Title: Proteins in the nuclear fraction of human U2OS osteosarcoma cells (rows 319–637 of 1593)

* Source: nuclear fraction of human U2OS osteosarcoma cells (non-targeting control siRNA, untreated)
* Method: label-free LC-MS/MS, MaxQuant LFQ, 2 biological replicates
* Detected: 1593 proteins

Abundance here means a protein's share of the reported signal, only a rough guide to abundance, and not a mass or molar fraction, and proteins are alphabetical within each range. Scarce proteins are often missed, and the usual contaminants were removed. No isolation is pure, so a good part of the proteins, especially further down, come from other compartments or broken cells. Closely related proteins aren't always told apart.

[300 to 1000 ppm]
ADAR (Double-stranded RNA-specific adenosine deaminase); APOBEC3B/APOBEC3A (DNA dC->dU-editing enzyme APOBEC-3B); BAG2 (BAG family molecular chaperone regulator 2); BRIX1 (Ribosome biogenesis protein BRX1 homolog); CAPRIN1 (Caprin-1); CAV1/CAV3 (Caveolin-1); CHD4 (Chromodomain-helicase-DNA-binding protein 4); CHERP (Calcium homeostasis endoplasmic reticulum protein); CORO1B (Coronin-1B); CSTF2 (Cleavage stimulation factor subunit 2).
DDOST (Dolichyl-diphosphooligosaccharide--protein glycosyltransferase 48 kDa subunit); DDX1 (ATP-dependent RNA helicase DDX1); DDX46 (Probable ATP-dependent RNA helicase DDX46); DKC1 (H/ACA ribonucleoprotein complex subunit DKC1); DNAJC11 (DnaJ homolog subfamily C member 11); EEF1B2 (Elongation factor 1-beta); EEF1G (Elongation factor 1-gamma); EIF6 (Eukaryotic translation initiation factor 6); FUBP3 (Far upstream element-binding protein 3); GNB1/GNB3 (Guanine nucleotide-binding protein G(I)/G(S)/G(T) subunit beta-1).
H1-1 (Histone H1.1); HCFC1 (Host cell factor 1); HK1/HK2/HK3 (Hexokinase-1); HMGN1 (Non-histone chromosomal protein HMG-14); HSPA5 (Endoplasmic reticulum chaperone BiP); KHDRBS3 (KH domain-containing, RNA-binding, signal transduction-associated protein 3); KIAA1217 (Sickle tail protein homolog); KTN1/MARF1 (Kinectin); LBR (Delta(14)-sterol reductase LBR); LSM8 (U6 snRNA-associated Sm-like protein LSm8).
MCM2 (DNA replication licensing factor MCM2); MCM4/MCM8 (DNA replication licensing factor MCM4); MCM6 (DNA replication licensing factor MCM6); MCM7 (DNA replication licensing factor MCM7); MSN (Moesin); MYO1B (Unconventional myosin-Ib); NDUFA13 (NADH dehydrogenase [ubiquinone] 1 alpha subcomplex subunit 13); NDUFA4 (Cytochrome c oxidase subunit NDUFA4); NDUFA5 (NADH dehydrogenase [ubiquinone] 1 alpha subcomplex subunit 5); NDUFA8 (NADH dehydrogenase [ubiquinone] 1 alpha subcomplex subunit 8).
NDUFB10 (NADH dehydrogenase [ubiquinone] 1 beta subcomplex subunit 10); NDUFS3 (NADH dehydrogenase [ubiquinone] iron-sulfur protein 3, mitochondrial); NDUFV2 (NADH dehydrogenase [ubiquinone] flavoprotein 2, mitochondrial); NIP7 (60S ribosome subunit biogenesis protein NIP7 homolog); NOLC1 (Nucleolar and coiled-body phosphoprotein 1); NOP58 (Nucleolar protein 58); PA2G4 (Proliferation-associated protein 2G4); PCBP1/PCBP4 (Poly(rC)-binding protein 1); PHF5A (PHD finger-like domain-containing protein 5A); PRC1 (Protein regulator of cytokinesis 1).
PSPC1 (Paraspeckle component 1); RAC1/RAC3/RAC2 (Ras-related C3 botulinum toxin substrate 1); RANGAP1 (Ran GTPase-activating protein 1); RBM8A (RNA-binding protein 8A); RPL29 (Large ribosomal subunit protein eL29); RPL35A (Large ribosomal subunit protein eL33); RPL37A/RPL37AP8 (Large ribosomal subunit protein eL43); RPN1 (Dolichyl-diphosphooligosaccharide--protein glycosyltransferase subunit 1); RPS15 (Small ribosomal subunit protein uS19); RPS29 (Small ribosomal subunit protein uS14).
RSL24D1 (Probable ribosome biogenesis protein RLP24); RTCB (RNA-splicing ligase RtcB homolog); RUVBL1 (RuvB-like 1); S100A10 (Protein S100-A10); SAP18 (Histone deacetylase complex subunit SAP18); SARNP (SAP domain-containing ribonucleoprotein); SEPTIN2 (Septin-2); SEPTIN7/SEPTIN14 (Septin-7); SEPTIN9 (Septin-9); SF3A2 (Splicing factor 3A subunit 2).
SF3B6 (Splicing factor 3B subunit 6); SIPA1 (Signal-induced proliferation-associated protein 1); SMU1 (WD40 repeat-containing protein SMU1); SNRNP40 (U5 small nuclear ribonucleoprotein 40 kDa protein); SNRPB2 (U2 small nuclear ribonucleoprotein B''); SON (Protein SON); SRRM1 (Serine/arginine repetitive matrix protein 1); SRRT (Serrate RNA effector molecule homolog); SRSF11 (Serine/arginine-rich splicing factor 11); SSR4 (Translocon-associated protein subunit delta).
SUB1 (Activated RNA polymerase II transcriptional coactivator p15); SUPT16H (FACT complex subunit SPT16); SYNPO (Synaptopodin); TCOF1 (Treacle protein); TMOD3/TMOD2 (Tropomodulin-3); TUBB8 (Tubulin beta-8 chain); UQCRQ (Cytochrome b-c1 complex subunit 8); VCP (Transitional endoplasmic reticulum ATPase); WDR43 (WD repeat-containing protein 43).

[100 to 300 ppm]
ABCF1 (ATP-binding cassette sub-family F member 1); AP2A1 (AP-2 complex subunit alpha-1); AP2B1 (AP-2 complex subunit beta); API5 (Apoptosis inhibitor 5); APOBEC3C (DNA dC->dU-editing enzyme APOBEC-3C); ARGLU1 (Arginine and glutamate-rich protein 1); ARPC3 (Actin-related protein 2/3 complex subunit 3); ATAD3A/ATAD3C (ATPase family AAA domain-containing protein 3A); ATP5F1B (ATP synthase F(1) complex subunit beta, mitochondrial); BAZ1B (Tyrosine-protein kinase BAZ1B); BCAS2 (Pre-mRNA-splicing factor SPF27); BOP1 (Ribosome biogenesis protein BOP1); BSG (Basigin); BUB3 (Mitotic checkpoint protein BUB3); CAPZB (F-actin-capping protein subunit beta); CCAR1 (Cell division cycle and apoptosis regulator protein 1); CCAR2 (Cell cycle and apoptosis regulator protein 2); CDC5L (Cell division cycle 5-like protein); CEBPZ (CCAAT/enhancer-binding protein zeta); CELF1/CELF2 (CUGBP Elav-like family member 1); CENPV (Centromere protein V).
CHAMP1 (Chromosome alignment-maintaining phosphoprotein 1); CHCHD3 (MICOS complex subunit MIC19); CHTOP (Chromatin target of PRMT1 protein); COX7C (Cytochrome c oxidase subunit 7C, mitochondrial); CPSF2 (Cleavage and polyadenylation specificity factor subunit 2); CPSF3 (Cleavage and polyadenylation specificity factor subunit 3); CREB1/CREM (Cyclic AMP-responsive element-binding protein 1); CSTF1 (Cleavage stimulation factor subunit 1); CTBP2 (C-terminal-binding protein 2); CTNNBL1 (Beta-catenin-like protein 1); DAZAP1 (DAZ-associated protein 1); DDB1 (DNA damage-binding protein 1); DDX23 (Probable ATP-dependent RNA helicase DDX23); DDX27 (Probable ATP-dependent RNA helicase DDX27); DDX47 (Probable ATP-dependent RNA helicase DDX47); DNAJC8 (DnaJ homolog subfamily C member 8); DPY30 (Protein dpy-30 homolog); DYNLL2 (Dynein light chain 2, cytoplasmic); EBNA1BP2 (Probable rRNA-processing protein EBP2); EDF1 (Endothelial differentiation-related factor 1); EIF2S1 (Eukaryotic translation initiation factor 2 subunit 1).
EIF2S3/EIF2S3B (Eukaryotic translation initiation factor 2 subunit 3); EIF3F (Eukaryotic translation initiation factor 3 subunit F); EIF3G (Eukaryotic translation initiation factor 3 subunit G); EIF3I (Eukaryotic translation initiation factor 3 subunit I); EMG1 (Ribosomal RNA small subunit methyltransferase NEP1); EPB41L2 (Band 4.1-like protein 2); ERLIN2 (Erlin-2); EXOSC4 (Exosome complex component RRP41); FEN1 (Flap endonuclease 1); FIP1L1 (Pre-mRNA 3'-end-processing factor FIP1); FKBP3 (Peptidyl-prolyl cis-trans isomerase FKBP3); FLOT2 (Flotillin-2); FSCN1 (Fascin); FTSJ3 (pre-rRNA 2'-O-ribose RNA methyltransferase FTSJ3); FXR1 (RNA-binding protein FXR1); G3BP2 (Ras GTPase-activating protein-binding protein 2); GAPDH/GAPDHS (Glyceraldehyde-3-phosphate dehydrogenase); GNAI3/GNAT1/GNAT2/… (Guanine nucleotide-binding protein G(i) subunit alpha-3); GNAS/GNAL (Guanine nucleotide-binding protein G(s) subunit alpha isoforms short); GNL3 (Guanine nucleotide-binding protein-like 3); GRN (Progranulin).
GTPBP4 (GTP-binding protein 4); HDAC2 (Histone deacetylase 2); HDLBP (Vigilin); HEATR1 (HEAT repeat-containing protein 1); HNRNPUL1 (Heterogeneous nuclear ribonucleoprotein U-like protein 1); HP1BP3 (Heterochromatin protein 1-binding protein 3); HSP90AB1/HSP90AB3P (Heat shock protein HSP 90-beta); HSPA9 (Stress-70 protein, mitochondrial); HTATSF1 (17S U2 SnRNP complex component HTATSF1); IK (Protein Red); JUP (Junction plakoglobin); KPNA2 (Importin subunit alpha-1); KRT19/KRT12/KRT222 (Keratin, type I cytoskeletal 19); LACTB (Serine beta-lactamase-like protein LACTB, mitochondrial); LAMTOR5 (Ragulator complex protein LAMTOR5); LIMA1 (LIM domain and actin-binding protein 1); LRPPRC/PNPLA8 (Leucine-rich PPR motif-containing protein, mitochondrial); LSM4 (U6 snRNA-associated Sm-like protein LSm4); LSM7/CASKIN2 (U6 snRNA-associated Sm-like protein LSm7); LUC7L3 (Luc7-like protein 3); MACF1 (Microtubule-actin cross-linking factor 1, isoforms 1/2/3/4/5).
MACROH2A2 (Core histone macro-H2A.2); MAK16 (Protein MAK16 homolog); MAP4 (Microtubule-associated protein 4); MCM5 (DNA replication licensing factor MCM5); MFAP1 (Microfibrillar-associated protein 1); MISP (Mitotic interactor and substrate of PLK1); MRPL12 (Large ribosomal subunit protein bL12m); MRTO4 (mRNA turnover protein 4 homolog); MTA2 (Metastasis-associated protein MTA2); MTCH2 (Mitochondrial carrier homolog 2); MTREX (Exosome RNA helicase MTR4); MYBBP1A (Myb-binding protein 1A); MYH10 (Myosin-10); NACA/NACA4P (Nascent polypeptide-associated complex subunit alpha); NAT10 (RNA cytidine acetyltransferase); NCOA5 (Nuclear receptor coactivator 5); NDUFA10 (NADH dehydrogenase [ubiquinone] 1 alpha subcomplex subunit 10, mitochondrial); NDUFA6 (NADH dehydrogenase [ubiquinone] 1 alpha subcomplex subunit 6); NDUFA9 (NADH dehydrogenase [ubiquinone] 1 alpha subcomplex subunit 9, mitochondrial); NDUFAB1 (Acyl carrier protein, mitochondrial); NDUFB4 (NADH dehydrogenase [ubiquinone] 1 beta subcomplex subunit 4).
NDUFB9 (NADH dehydrogenase [ubiquinone] 1 beta subcomplex subunit 9); NDUFS2 (NADH dehydrogenase [ubiquinone] iron-sulfur protein 2, mitochondrial); NDUFS5 (NADH dehydrogenase [ubiquinone] iron-sulfur protein 5); NDUFS6 (NADH dehydrogenase [ubiquinone] iron-sulfur protein 6, mitochondrial); NDUFS8 (NADH dehydrogenase [ubiquinone] iron-sulfur protein 8, mitochondrial); NDUFV1 (NADH dehydrogenase [ubiquinone] flavoprotein 1, mitochondrial); NHP2 (H/ACA ribonucleoprotein complex subunit 2); NIFK (MKI67 FHA domain-interacting nucleolar phosphoprotein); NME2/NME2P1 (Nucleoside diphosphate kinase B); NOC2L (Nucleolar complex protein 2 homolog); NOL11 (Nucleolar protein 11); NOL6 (Nucleolar protein 6); NOP10 (H/ACA ribonucleoprotein complex subunit 3); NOP16 (Nucleolar protein 16); NOP2 (28S rRNA (cytosine(4447)-C(5))-methyltransferase); NOP56 (Nucleolar protein 56); NUDT21 (Cleavage and polyadenylation specificity factor subunit 5); NUP107 (Nuclear pore complex protein Nup107); NUP133 (Nuclear pore complex protein Nup133); NUP155 (Nuclear pore complex protein Nup155); NUP160 (Nuclear pore complex protein Nup160).
NUP43 (Nucleoporin Nup43); NUP62 (Nuclear pore glycoprotein p62); NUP93 (Nuclear pore complex protein Nup93); NUP98 (Nuclear pore complex protein Nup98-Nup96); P3H1/P3H2 (Prolyl 3-hydroxylase 1); PABPC4/PABPC4L (Polyadenylate-binding protein 4); PALM2AKAP2 (PALM2-AKAP2 fusion protein); PCNA (Proliferating cell nuclear antigen); PDCD11 (Protein RRP5 homolog); PDS5A (Sister chromatid cohesion protein PDS5 homolog A); PELP1 (Proline-, glutamic acid- and leucine-rich protein 1); PES1 (Pescadillo homolog); PGAM5 (Serine/threonine-protein phosphatase PGAM5, mitochondrial); PLRG1 (Pleiotropic regulator 1); POGZ (Pogo transposable element with ZNF domain); POLR2H (DNA-directed RNA polymerases I, II, and III subunit RPABC3); PPIH (Peptidyl-prolyl cis-trans isomerase H); PPP1CB (Serine/threonine-protein phosphatase PP1-beta catalytic subunit); PPP1R9A (Neurabin-1); PRNP (Major prion protein); PRPF4 (U4/U6 small nuclear ribonucleoprotein Prp4).
PWP2 (Periodic tryptophan protein 2 homolog); RAB1A/RAB15 (Ras-related protein Rab-1A); RAD21/RAD21L1 (Double-strand-break repair protein rad21 homolog); RAE1 (mRNA export factor RAE1); RALA (Ras-related protein Ral-A); RANBP2 (E3 SUMO-protein ligase RanBP2); RAP1B/RAP1BL/RAB3D (Ras-related protein Rap-1b); RBBP7 (Histone-binding protein RBBP7); RBM10 (RNA-binding protein 10); RBM12B (RNA-binding protein 12B); RBM17 (Splicing factor 45); RBM4 (RNA-binding protein 4); RBM42 (RNA-binding protein 42); RECQL (ATP-dependent DNA helicase Q1); RPF2 (Ribosome production factor 2 homolog); RPN2 (Dolichyl-diphosphooligosaccharide--protein glycosyltransferase subunit 2); RRBP1/NIN (Ribosome-binding protein 1); RRP1 (Ribosomal RNA processing protein 1 homolog A); RRP12 (RRP12-like protein); RRP1B (Ribosomal RNA processing protein 1 homolog B); RRP8 (Ribosomal RNA-processing protein 8).
RRP9 (U3 small nucleolar RNA-interacting protein 2); RRS1 (Ribosome biogenesis regulatory protein homolog); RTRAF (RNA transcription, translation and transport factor protein); SAMM50 (Sorting and assembly machinery component 50 homolog); SART1 (U4/U6.U5 tri-snRNP-associated protein 1); SEC13 (Protein SEC13 homolog); SEPTIN11 (Septin-11); SERPINH1 (Serpin H1); SF3B4 (Splicing factor 3B subunit 4); SF3B5 (Splicing factor 3B subunit 5); SFXN1 (Sideroflexin-1); SLC25A11 (Mitochondrial 2-oxoglutarate/malate carrier protein); SLC25A13 (Electrogenic aspartate/glutamate antiporter SLC25A13, mitochondrial); SLC3A2 (Amino acid transporter heavy chain SLC3A2); SLTM (SAFB-like transcription modulator); SMARCA4 (SWI/SNF-related matrix-associated actin-dependent regulator of chromatin subfamily A member 4); SMARCA5 (SWI/SNF-related matrix-associated actin-dependent regulator of chromatin subfamily A member 5); SMARCC1 (SWI/SNF complex subunit SMARCC1); SMARCE1 (SWI/SNF-related matrix-associated actin-dependent regulator of chromatin subfamily E member 1); SMC1A (Structural maintenance of chromosomes protein 1A); SREK1 (Splicing regulatory glutamine/lysine-rich protein 1).
SRSF4 (Serine/arginine-rich splicing factor 4); SSBP1 (Single-stranded DNA-binding protein, mitochondrial); SSR1 (Translocon-associated protein subunit alpha); STRBP (Spermatid perinuclear RNA-binding protein); STT3A (Dolichyl-diphosphooligosaccharide--protein glycosyltransferase subunit STT3A); SYNE2 (Nesprin-2); TBL3 (Transducin beta-like protein 3); TCERG1/TCERG1L (Transcription elongation regulator 1); TERF2IP (Telomeric repeat-binding factor 2-interacting protein 1); TFAM (Transcription factor A, mitochondrial); THY1 (Thy-1 membrane glycoprotein); TIAL1 (Nucleolysin TIAR); TMCO1 (Calcium load-activated calcium channel); TOMM5 (Mitochondrial import receptor subunit TOM5 homolog); TOMM6 (Mitochondrial import receptor subunit TOM6 homolog); TP53BP1 (TP53-binding protein 1); TRIM28 (Transcription intermediary factor 1-beta); TUBB4B (Tubulin beta-4B chain); U2SURP (U2 snRNP-associated SURP motif-containing protein); UBAP2L (Ubiquitin-associated protein 2-like); UBTF (Nucleolar transcription factor 1).
UQCR10 (Cytochrome b-c1 complex subunit 9); USP39 (Ubiquitin carboxyl-terminal hydrolase 39); UTP15 (U3 small nucleolar RNA-associated protein 15 homolog); UTP18 (U3 small nucleolar RNA-associated protein 18 homolog); UTP4 (U3 small nucleolar RNA-associated protein 4 homolog); VAPA (Vesicle-associated membrane protein-associated protein A); WDR1 (WD repeat-containing protein 1); WDR12 (Ribosome biogenesis protein WDR12); WDR18 (WD repeat-containing protein 18); WDR3 (WD repeat-containing protein 3); WDR36 (WD repeat-containing protein 36); WDR75 (WD repeat-containing protein 75); XRN2 (5'-3' exoribonuclease 2); YBX3/YBX2 (Y-box-binding protein 3); YES1/FYN/HCK/… (Tyrosine-protein kinase Yes); YLPM1 (YLP motif-containing protein 1); YWHAZ (14-3-3 protein zeta/delta); ZFR (Zinc finger RNA-binding protein); ZNF326 (DBIRD complex subunit ZNF326); ZNF687 (Zinc finger protein 687).